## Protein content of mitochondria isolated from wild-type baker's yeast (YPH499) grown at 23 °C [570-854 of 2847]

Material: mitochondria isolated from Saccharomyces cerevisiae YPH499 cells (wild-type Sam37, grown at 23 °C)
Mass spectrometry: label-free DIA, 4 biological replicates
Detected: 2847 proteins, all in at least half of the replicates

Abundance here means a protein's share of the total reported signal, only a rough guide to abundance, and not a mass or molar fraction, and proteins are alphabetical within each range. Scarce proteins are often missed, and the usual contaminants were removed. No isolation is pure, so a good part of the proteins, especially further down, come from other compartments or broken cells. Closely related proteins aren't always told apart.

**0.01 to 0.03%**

| Symbol | Accession | Protein name | Annotated in |
| --- | --- | --- | --- |
| AAT2 | P23542 | Aspartate aminotransferase, cytoplasmic | cytoplasm and peroxisome |
| AFG1 | P32317 | Protein AFG1 |  |
| AIM19 | P40502 | Altered inheritance of mitochondria protein 19, mitochondrial | mitochondrion |
| ALD6 | P54115 | Magnesium-activated aldehyde dehydrogenase, cytosolic | cytoplasm |
| ALE1 | Q08548 | Lysophospholipid acyltransferase | endoplasmic reticulum |
| APE1 | P14904 | Vacuolar aminopeptidase 1 | vacuole |
| ARF2/ARF1 | P19146 | ADP-ribosylation factor 2 | Golgi |
| ASC1 | P38011 | Small ribosomal subunit protein RACK1 | cytoplasm |
| ATG42 | P38109 | Vacuolar serine-type carboxypeptidase ATG42 | vacuole |
| ATM1 | P40416 | Iron-sulfur clusters transporter ATM1, mitochondrial | mitochondrion |
| ATP23 | P53722 | Mitochondrial inner membrane protease ATP23 | mitochondrion |
| BBC1 | P47068 | Myosin tail region-interacting protein MTI1 | cytoplasm and cytoskeleton |
| BCS1 | P32839 | Mitochondrial chaperone BCS1 | mitochondrion |
| BNA4 | P38169 | Kynurenine 3-monooxygenase | mitochondrion |
| CAR2 | P07991 | Ornithine aminotransferase | cytoplasm |
| CBP2 | P03874 | Cytochrome B pre-mRNA-processing protein 2 | mitochondrion |
| CDC48 | P25694 | Cell division control protein 48 | microsome and endoplasmic reticulum |
| CEM1 | P39525 | 3-oxoacyl-[acyl-carrier-protein] synthase homolog | mitochondrion |
| CLD1 | P53264 | Cardiolipin-specific deacylase 1, mitochondrial | mitochondrion |
| CMC1 | P36064 | COX assembly mitochondrial protein | mitochondrion |
| CMC4 | Q3E7A9 | Cx9C motif-containing protein 4, mitochondrial | mitochondrion |
| COQ3 | P27680 | Ubiquinone biosynthesis O-methyltransferase, mitochondrial | mitochondrion |
| COQ4 | O13525 | Ubiquinone biosynthesis protein COQ4, mitochondrial | mitochondrion |
| COQ9 | Q05779 | Ubiquinone biosynthesis protein COQ9, mitochondrial | mitochondrion |
| COT1 | P32798 | Vacuolar zinc transporter COT1 | vacuole |
| COX8 | P04039 | Cytochrome c oxidase subunit 8, mitochondrial | mitochondrion |
| CTP1 | P38152 | Tricarboxylate transport protein | mitochondrion |
| DAP2 | P18962 | Dipeptidyl aminopeptidase B | vacuole |
| DCW1 | P36091 | Mannan endo-1,6-alpha-mannosidase DCW1 | cell membrane |
| DFM1 | Q12743 | DER1-like family member protein 1 | endoplasmic reticulum |
| DGK1 | Q12382 | CTP-dependent diacylglycerol kinase 1 | endoplasmic reticulum and nucleus |
| DIC1 | Q06143 | Mitochondrial dicarboxylate transporter | mitochondrion |
| DID4 | P36108 | DOA4-independent degradation protein 4 | cytoplasm and endosome membrane |
| DNF2 | Q12675 | Phospholipid-transporting ATPase DNF2 | cell membrane |
| DPL1 | Q05567 | Sphingosine-1-phosphate lyase | endoplasmic reticulum |
| EFR3 | Q03653 | Protein EFR3 |  |
| ERG24 | P32462 | Delta(14)-sterol reductase ERG24 | membrane |
| ERG5 | P54781 | C-22 sterol desaturase ERG5 | endoplasmic reticulum |
| ERP1 | Q05359 | Protein ERP1 | endoplasmic reticulum |
| ERP2 | P39704 | Protein ERP2 | endoplasmic reticulum |
| EUG1 | P32474 | Protein disulfide-isomerase EUG1 | endoplasmic reticulum |
| FET3 | P38993 | Iron transport multicopper oxidase FET3 | cell membrane |
| FET5 | P43561 | Iron transport multicopper oxidase FET5 | cell membrane |
| FMP25 | Q08023 | Protein FMP25, mitochondrial | mitochondrion |
| FOX2 | Q02207 | Peroxisomal hydratase-dehydrogenase-epimerase | peroxisome |
| FPS1 | P23900 | Glycerol uptake/efflux facilitator protein | membrane |
| FZO1 | P38297 | Mitofusin FZO1 | mitochondrion |
| GAS3 | Q03655 | Probable 1,3-beta-glucanosyltransferase GAS3 | secreted and cell wall |
| GDI1 | P39958 | Rab GDP-dissociation inhibitor | cytoplasm |
| GEP3 | Q08622 | Genetic interactor of prohibitins 3, mitochondrial | mitochondrion |
| GND2/GND1 | P53319 | 6-phosphogluconate dehydrogenase, decarboxylating 2 |  |
| GPA2 | P10823 | Guanine nucleotide-binding protein alpha-2 subunit | cell membrane |
| HEH2 | Q03281 | Inner nuclear membrane protein HEH2 | nucleus |
| HNT1 | Q04344 | Adenosine 5'-monophosphoramidase HNT1 |  |
| HSP26 | P15992 | Heat shock protein 26 |  |
| IBA57 | P47158 | Iron-sulfur cluster assembly factor IBA57, mitochondrial | mitochondrion |
| IFM1 | P25038 | Translation initiation factor IF-2, mitochondrial | mitochondrion |
| IMG2 | P25642 | Large ribosomal subunit protein mL49 | mitochondrion |
| IMP1 | P28627 | Mitochondrial inner membrane protease subunit 1 | mitochondrion |
| ISA2 | Q12425 | Iron-sulfur assembly protein 2 | mitochondrion |
| ISC1 | P40015 | Inositol phosphosphingolipids phospholipase C | endoplasmic reticulum and mitochondrion |
| ISM1 | P48526 | Isoleucine--tRNA ligase, mitochondrial | mitochondrion |
| JAC1 | P53193 | J-type co-chaperone JAC1, mitochondrial | mitochondrion |
| LAG1 | P38703 | Ceramide synthase LAG1 | endoplasmic reticulum |
| LCB2 | P40970 | Serine palmitoyltransferase 2 | cytoplasm and endoplasmic reticulum |
| MCX1 | P38323 | ATP-dependent clpX-like chaperone, mitochondrial | mitochondrion |
| MDH3 | P32419 | Malate dehydrogenase, peroxisomal | peroxisome |
| MDL1 | P33310 | ATP-dependent permease MDL1, mitochondrial | mitochondrion |
| MGR1 | P25573 | Mitochondrial inner membrane i-AAA protease supercomplex subunit MGR1 | mitochondrion |
| MIX23 | P38162 | Mitochondrial intermembrane space cysteine motif-containing protein MIX23 | mitochondrion |
| MMR1 | Q06324 | Mitochondrial MYO2 receptor-related protein 1 | bud tip and bud neck |
| MNN9 | P39107 | Mannan polymerase complexes subunit MNN9 | endoplasmic reticulum and Golgi |
| MRM2 | P53123 | rRNA methyltransferase 2, mitochondrial | mitochondrion |
| MRPL49 | P40858 | Large ribosomal subunit protein bL21m | mitochondrion |
| MRPL50 | P53724 | Large ribosomal subunit protein bL9m | mitochondrion |
| MRX10 | Q05648 | MIOREX complex component 10 | mitochondrion |
| MRX3 | P38172 | MIOREX complex component 3 | mitochondrion |
| MRX9 | Q07349 | MIOREX complex component 9 | mitochondrion |
| MSF1 | P08425 | Phenylalanine--tRNA ligase, mitochondrial | mitochondrion |
| MSM1 | P22438 | Methionine--tRNA ligase, mitochondrial | mitochondrion |
| MSP1 | P28737 | Outer mitochondrial transmembrane helix translocase | mitochondrion and peroxisome |
| MST1 | P07236 | Threonine--tRNA ligase, mitochondrial | mitochondrion |
| MSY1 | P48527 | Tyrosine--tRNA ligase, mitochondrial | mitochondrion |
| MTC3 | P53077 | Maintenance of telomere capping protein 3, mitochondrial | mitochondrion |
| MTF1 | P14908 | Mitochondrial transcription factor 1 | mitochondrion |
| MTF2 | P10849 | Mitochondrial translation factor 2 | mitochondrion |
| MTO1 | P53070 | Mitochondrial translation optimization protein 1 | mitochondrion |
| NAM2 | P11325 | Leucine--tRNA ligase, mitochondrial | mitochondrion |
| NBR9 | Q08954 | Endonuclease NBR9 | cytoplasm |
| NCA2 | Q12374 | Nuclear control of ATPase protein 2 | mitochondrion |
| NDC1 | P32500 | Nucleoporin NDC1 | nucleus and nuclear pore complex |
| NIT3 | P49954 | Omega-amidase NIT3 |  |
| NOP1 | P15646 | rRNA 2'-O-methyltransferase fibrillarin | nucleus and nucleolus |
| NSG2 | P53898 | Protein NSG2 | endoplasmic reticulum |
| NUP57 | P48837 | Nucleoporin NUP57 | nucleus and nuclear pore complex |
| OMS1 | Q06668 | Methyltransferase OMS1, mitochondrial | mitochondrion |
| PAD1 | P33751 | Flavin prenyltransferase PAD1, mitochondrial | mitochondrion |
| PET112 | P33893 | Glutamyl-tRNA(Gln) amidotransferase subunit B, mitochondrial | mitochondrion |
| PEX14 | P53112 | Peroxisomal membrane protein PEX14 | peroxisome |
| PGI1 | P12709 | Glucose-6-phosphate isomerase | cytoplasm and cytosol |
| PIC2 | P40035 | Mitochondrial phosphate carrier protein 2 | mitochondrion |
| PMT6 | P42934 | Dolichyl-phosphate-mannose--protein mannosyltransferase 6 | endoplasmic reticulum |
| PNT1 | P38969 | Pentamidine resistance factor, mitochondrial | mitochondrion |
| POM34 | Q12445 | Nucleoporin POM34 | nucleus and nuclear pore complex |
| PPA2 | P28239 | Inorganic pyrophosphatase, mitochondrial | mitochondrion |
| PSA1 | P41940 | Mannose-1-phosphate guanyltransferase | cytoplasm |
| PTH2 | P34222 | Peptidyl-tRNA hydrolase 2 | cytoplasm |
| QRI7 | P43122 | tRNA N6-adenosine threonylcarbamoyltransferase, mitochondrial | mitochondrion |
| RHO2 | P06781 | GTP-binding protein RHO2 | cell membrane |
| RPL14B/RPL14A | P38754 | Large ribosomal subunit protein eL14B | cytoplasm |
| RPL15A/RPL15B | P05748 | Large ribosomal subunit protein eL15A | cytoplasm |
| RPL19A | YBL027W | Ribosomal 60S subunit protein L19B |  |
| RPL21A/RPL21B | Q02753 | Large ribosomal subunit protein eL21A | cytoplasm |
| RPL24A/RPL24B | P04449 | Large ribosomal subunit protein eL24A | cytoplasm |
| RPL25 | P04456 | Large ribosomal subunit protein uL23 | cytoplasm |
| RPL31A/RPL31B | P0C2H8 | Large ribosomal subunit protein eL31A | cytoplasm |
| RPL36A/RPL36B | P05745 | Large ribosomal subunit protein eL36A | cytoplasm |
| RPS11A | YBR048W | Protein component of the small (40S) ribosomal subunit |  |
| RPS12 | P48589 | Small ribosomal subunit protein eS12 | cytoplasm |
| RPS2 | P25443 | Small ribosomal subunit protein uS5 | cytoplasm and nucleus |
| RPS26B/RPS26A | P39939 | Small ribosomal subunit protein eS26B | cytoplasm |
| RPS5 | P26783 | Small ribosomal subunit protein uS7 | cytoplasm |
| RPS7A | P26786 | Small ribosomal subunit protein eS7A | cytoplasm and nucleus |
| RPS7B/RPS7A | P48164 | Small ribosomal subunit protein eS7B | cytoplasm and nucleus |
| RPS9B | P05755 | Small ribosomal subunit protein uS4B | cytoplasm and nucleus |
| RRG7 | Q08774 | Required for respiratory growth protein 7, mitochondrial | mitochondrion |
| RSC8 | P43609 | Chromatin structure-remodeling complex protein RSC8 | nucleus |
| SCL1 | P21243 | Proteasome subunit alpha type-1 | cytoplasm and nucleus |
| SEC61 | P32915 | Protein transport protein SEC61 | endoplasmic reticulum |
| SEG1 | Q04279 | Eisosome protein SEG1 | cell membrane |
| SEY1 | Q99287 | Protein SEY1 | endoplasmic reticulum |
| SHE10 | P53075 | Outer spore wall assembly protein SHE10 | mitochondrion |
| SHM2 | P37291 | Serine hydroxymethyltransferase, cytosolic | cytoplasm |
| SLM3 | Q12093 | Mitochondrial tRNA-specific 2-thiouridylase 1 | mitochondrion |
| SLM5 | P25345 | Asparagine--tRNA ligase, mitochondrial | mitochondrion |
| SNQ2 | P32568 | Protein SNQ2 | membrane |
| SOM1 | Q05676 | Protein SOM1, mitochondrial | mitochondrion |
| SSE1 | P32589 | Heat shock protein homolog SSE1 | cytoplasm |
| SSH1 | P38353 | Sec sixty-one protein homolog | endoplasmic reticulum |
| STU2 | P46675 | Protein STU2 | cytoplasm and cytoskeleton |
| SWP1 | Q02795 | Dolichyl-diphosphooligosaccharide--protein glycosyltransferase subunit SWP1 | endoplasmic reticulum |
| TCB1 | Q12466 | Tricalbin-1 | cell membrane and endoplasmic reticulum |
| TCB3 | Q03640 | Tricalbin-3 | cell membrane and endoplasmic reticulum |
| TCD1 | P38756 | tRNA threonylcarbamoyladenosine dehydratase 1 | mitochondrion |
| TCM62 | P38228 | Mitochondrial chaperone TCM62 | mitochondrion |
| TIM23 | P32897 | Mitochondrial import inner membrane translocase subunit TIM23 | mitochondrion |
| TKL1 | P23254 | Transketolase 1 |  |
| TPO1 | Q07824 | Polyamine transporter 1 | cell membrane |
| UGO1 | Q03327 | Mitochondrial fusion and transport protein UGO1 | mitochondrion |
| UIP4 | Q08926 | ULP1-interacting protein 4 | endoplasmic reticulum and mitochondrion |
| VPS21 | P36017 | Vacuolar protein sorting-associated protein 21 | endosome membrane and mitochondrion |
| VTC1 | P40046 | Vacuolar transporter chaperone complex subunit 1 | vacuole and cytoplasm |
| VTC4 | P47075 | Vacuolar transporter chaperone complex subunit 4 | vacuole and cytoplasm |
| VTI1 | Q04338 | t-SNARE VTI1 | prevacuolar compartment membrane and Golgi |
| YBT1 | P32386 | ATP-dependent bile acid permease | vacuole |
| YCF1 | P39109 | Metal resistance protein YCF1 | vacuole |
| YDR115W | Q04598 | Large ribosomal subunit protein bL34m | mitochondrion |
| YDR286C | Q05530 | Glutaredoxin-like protein YDR286C |  |
| YDR381C-A | Q3E6R5 | Uncharacterized mitochondrial outer membrane protein YDR381C-A | mitochondrion |
| YFH1 | Q07540 | Frataxin homolog, mitochondrial | mitochondrion |
| YGR021W | P53212 | Probable transcriptional regulatory protein HAH1 | mitochondrion |
| YGR130C | P53278 | Uncharacterized protein YGR130C |  |
| YPL107W | Q02873 | UPF0651 protein YPL107W, mitochondrial | mitochondrion |
| YPL109C | Q02981 | ABC1 family protein YPL109C, mitochondrial | mitochondrion |
| YPR011C | Q12251 | Uncharacterized mitochondrial carrier YPR011C | mitochondrion |
| YPS1 | P32329 | Aspartic proteinase 3 | cell membrane |
| YSA1 | Q01976 | ADP-ribose pyrophosphatase |  |
| ZRC1 | P20107 | Vacuolar zinc transporter ZRC1 | vacuole |
| ZRT3 | P34240 | Zinc-regulated transporter 3 | vacuole |

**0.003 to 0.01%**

| Gene | Accession | Description | Annotated in |
| --- | --- | --- | --- |
| ACS1 | Q01574 | Acetyl-coenzyme A synthetase 1 | microsome and cytoplasm |
| ADH4 | P10127 | Alcohol dehydrogenase 4 | mitochondrion |
| AEP2 | P22136 | ATPase expression protein 2, mitochondrial | mitochondrion |
| AIM10 | P39965 | Probable proline--tRNA ligase, mitochondrial | mitochondrion |
| AIM32 | Q04689 | Altered inheritance of mitochondria protein 32 |  |
| AIM36 | Q03798 | Altered inheritance of mitochondria protein 36, mitochondrial | mitochondrion |
| ALG2 | P43636 | Alpha-1,3/1,6-mannosyltransferase ALG2 | endoplasmic reticulum |
| ASM4 | Q05166 | Nucleoporin ASM4 | nucleus and nuclear pore complex |
| BI2 | P03873 | Cytochrome b mRNA maturase bI2 | mitochondrion |
| CAR1 | P00812 | Arginase |  |
| CCS1 | P40202 | Superoxide dismutase 1 copper chaperone | cytoplasm and mitochondrion |
| CDC10 | P25342 | Cell division control protein 10 | membrane and bud neck |
| CDC3 | P32457 | Cell division control protein 3 | membrane and bud neck |
| CDC33 | P07260 | Eukaryotic translation initiation factor 4E | cytoplasm and nucleus |
| CHO1 | P08456 | CDP-diacylglycerol--serine O-phosphatidyltransferase | microsome membrane and endoplasmic reticulum |
| COQ8 | P27697 | Atypical kinase COQ8, mitochondrial | mitochondrion |
| COX10 | P21592 | Protoheme IX farnesyltransferase, mitochondrial | mitochondrion |
| COX16 | P47081 | Cytochrome c oxidase assembly protein COX16, mitochondrial | mitochondrion |
| CSR1 | Q06705 | Phosphatidylinositol transfer protein CSR1 | cytoplasm and microsome |
| DID2 | P69771 | Vacuolar protein-sorting-associated protein 46 | endosome membrane and endomembrane system |
| EGD2 | P38879 | Nascent polypeptide-associated complex subunit alpha | cytoplasm and nucleus |
| EMC2 | P47133 | ER membrane protein complex subunit 2 | endoplasmic reticulum |
| ERG27 | Q12452 | 3-keto-steroid reductase ERG27 | endoplasmic reticulum and lipid droplet |
| ERJ5 | P43613 | ER-localized J domain-containing protein 5 | endoplasmic reticulum |
| FAA3 | P39002 | Long-chain-fatty-acid--CoA ligase 3 | cell membrane |
| FMT1 | P32785 | Methionyl-tRNA formyltransferase, mitochondrial | mitochondrion and cytoplasm |
| GAB1 | P41733 | GPI transamidase component GAB1 | endoplasmic reticulum |
| GEM1 | P39722 | Mitochondrial Rho GTPase 1 | mitochondrion |
| GLT1 | Q12680 | Glutamate synthase [NADH] |  |
| GSP1/GSP2 | P32835 | GTP-binding nuclear protein GSP1/CNR1 | nucleus |
| GSY2 | P27472 | Glycogen [starch] synthase isoform 2 | cytoplasm and cytosol |
| GTF1 | P53260 | Glutamyl-tRNA(Gln) amidotransferase subunit F, mitochondrial | mitochondrion |
| GTT1 | P40582 | Glutathione S-transferase 1 | endoplasmic reticulum |
| HMG2 | P12684 | 3-hydroxy-3-methylglutaryl-coenzyme A reductase 2 | endoplasmic reticulum and nucleus |
| HXK2 | P04807 | Hexokinase-2 |  |
| HXT5 | P38695 | Probable glucose transporter HXT5 | membrane |
| IMP2 | P46972 | Mitochondrial inner membrane protease subunit 2 | mitochondrion |
| INP54 | Q08227 | Phosphatidylinositol 4,5-bisphosphate 5-phosphatase INP54 | endoplasmic reticulum |
| KRE2 | P27809 | Glycolipid 2-alpha-mannosyltransferase | Golgi |
| KTR1 | P27810 | Alpha-1,2 mannosyltransferase KTR1 | Golgi |
| LHS1 | P36016 | Heat shock protein 70 homolog LHS1 | endoplasmic reticulum |
| MDM10 | P18409 | Mitochondrial distribution and morphology protein 10 | mitochondrion |
| MDV1 | P47025 | Mitochondrial division protein 1 | mitochondrion |
| MNN10 | P50108 | Probable alpha-1,6-mannosyltransferase MNN10 | endoplasmic reticulum and Golgi |
| MPD2 | Q99316 | Protein disulfide isomerase MPD2 | endoplasmic reticulum |
| MRS1 | P07266 | Mitochondrial RNA-splicing protein MRS1 | mitochondrion |
| MSW1 | P04803 | Tryptophan--tRNA ligase, mitochondrial | mitochondrion |
| MTG2 | P38860 | GTPase MTG2, mitochondrial | mitochondrion |
| MYO5 | Q04439 | Myosin-5 | cytoplasm and cytoskeleton |
| NIC96 | P34077 | Nucleoporin NIC96 | nucleus and nuclear pore complex |
| NNR2 | P36059 | ATP-dependent (S)-NAD(P)H-hydrate dehydratase | cytoplasm |
| NOC2 | P39744 | Nucleolar complex protein 2 | nucleus and nucleolus |
| NUM1 | Q00402 | Nuclear migration protein NUM1 | bud tip |
| OCT1 | P35999 | Mitochondrial intermediate peptidase | mitochondrion |
| ODC2 | Q99297 | Mitochondrial 2-oxodicarboxylate carrier 2 | mitochondrion |
| ORT1 | Q12375 | Mitochondrial ornithine transporter 1 | mitochondrion |
| PAM17 | P36147 | Presequence translocated-associated motor subunit PAM17, mitochondrial | mitochondrion |
| PBP4 | Q07362 | Protein PBP4 | cytoplasm and nucleus |
| PET10 | P36139 | Protein PET10 | lipid droplet and membrane |
| PHO8 | P11491 | Repressible alkaline phosphatase | vacuole and cytoplasm |
| PIN3 | Q06449 | [PSI+] inducibility protein 3 | cytoplasm and nucleus |
| PMT4 | P46971 | Dolichyl-phosphate-mannose--protein mannosyltransferase 4 | endoplasmic reticulum |
| POT1 | P27796 | 3-ketoacyl-CoA thiolase, peroxisomal | peroxisome and mitochondrion |
| PPX1 | P38698 | Polyphosphatase |  |
| PRC1 | P00729 | Carboxypeptidase Y | vacuole |
| PYC2/PYC1 | P32327 | Pyruvate carboxylase 2 | cytoplasm |
| QCR9 | P22289 | Cytochrome b-c1 complex subunit 9, mitochondrial | mitochondrion |
| RAX1 | Q08760 | Bud site selection protein RAX1 | cell membrane and bud neck |
| RAX2 | Q12465 | Bud site selection protein RAX2 | cell membrane and bud neck |
| RPL35A | YDL136W | Ribosomal 60S subunit protein L35B |  |
| RPL7A/RPL7B | P05737 | Large ribosomal subunit protein uL30A | cytoplasm |
| RPS17B/RPS17A | P14127 | Small ribosomal subunit protein eS17B | cytoplasm |
| RPS18A | YDR450W | Protein component of the small (40S) ribosomal subunit |  |
| RPS1B | P23248 | Small ribosomal subunit protein eS1B | cytoplasm |
| RPS25A/RPS25B | Q3E792 | Small ribosomal subunit protein eS25A | cytoplasm |
| RPS4A | YHR203C | Protein component of the small (40S) ribosomal subunit |  |
| RVB1 | Q03940 | RuvB-like protein 1 | nucleus |
| SCO2 | P38072 | Protein SCO2, mitochondrial | mitochondrion |
| SCS7 | Q03529 | Ceramide very long chain fatty acid hydroxylase SCS7 | endoplasmic reticulum |
| SDH6 | Q3E785 | Succinate dehydrogenase assembly factor 1, mitochondrial | mitochondrion |
| SEC12 | P11655 | Guanine nucleotide-exchange factor SEC12 | endoplasmic reticulum and Golgi |
| SEN54 | Q02825 | tRNA-splicing endonuclease subunit SEN54 | nucleus and endomembrane system |
| SFT2 | P38166 | Protein transport protein SFT2 | Golgi |
| SIS1 | P25294 | Protein SIS1 | cytoplasm and nucleus |
| SLM1 | P40485 | Phosphatidylinositol 4,5-bisphosphate-binding protein SLM1 | cell membrane |
| SNC2 | P33328 | Synaptobrevin homolog 2 | endomembrane system |
| SPC3 | Q12133 | Signal peptidase complex subunit 3 | endoplasmic reticulum |
| SRP101 | P32916 | Signal recognition particle receptor subunit alpha homolog | endoplasmic reticulum |
| SSB2 | P40150 | Ribosome-associated molecular chaperone SSB2 | cytoplasm |
| SSM4 | P40318 | ERAD-associated E3 ubiquitin-protein ligase DOA10 | endoplasmic reticulum and nucleus |
| STE4 | P18851 | Guanine nucleotide-binding protein subunit beta |  |
| STT3 | P39007 | Dolichyl-diphosphooligosaccharide--protein glycosyltransferase subunit STT3 | endoplasmic reticulum |
| TAT1 | P38085 | Valine/tyrosine/tryptophan amino-acid permease 1 | membrane |
| TDH1 | P00360 | Glyceraldehyde-3-phosphate dehydrogenase 1 | cytoplasm |
| TED1 | P40533 | Protein TED1 | endoplasmic reticulum |
| TIM22 | Q12328 | Mitochondrial import inner membrane translocase subunit TIM22 | mitochondrion |
| TPI1 | P00942 | Triosephosphate isomerase |  |
| TSC10 | P38342 | 3-ketodihydrosphingosine reductase TSC10 | endoplasmic reticulum |
| TYW1 | Q08960 | S-adenosyl-L-methionine-dependent tRNA 4-demethylwyosine synthase | endoplasmic reticulum |
| VMA1 | P17255 | V-type proton ATPase catalytic subunit A | vacuole |
| VMA2 | P16140 | V-type proton ATPase subunit B | vacuole |
| VMA4 | P22203 | V-type proton ATPase subunit E | vacuole |
| VPS13 | Q07878 | Intermembrane lipid transfer protein VPS13 | endosome membrane and mitochondrion |
| VSB1 | P53273 | Vacuolar basic amino acid transporter VSB1 | vacuole |
| XDJ1 | P39102 | DnaJ protein homolog XDJ1 | mitochondrion |
| YBR096W | P38256 | Probable thioesterase YBR096W |  |
| YCK2 | P23292 | Casein kinase I homolog 2 | cell membrane |
| YDJ1 | P25491 | Mitochondrial protein import protein MAS5 | cytoplasm and perinuclear region |
| YIA6 | P40556 | Mitochondrial nicotinamide adenine dinucleotide transporter 1 | mitochondrion |
| YIM1 | P28625 | Protein YIM1 | lipid droplet and mitochondrion |
| YNL247W | P53852 | Cysteine--tRNA ligase |  |
| YOR1 | P53049 | Oligomycin resistance ATP-dependent permease YOR1 | cell membrane |
| YPR195C | Q06594 | Uncharacterized protein YPR195C |  |
| YPT1 | P01123 | GTP-binding protein YPT1 | endoplasmic reticulum and Golgi |
| YRB1 | P41920 | Ran-specific GTPase-activating protein 1 | cytoplasm and nucleus |
| YSC83 | P32792 | UPF0744 protein YSC83 | mitochondrion |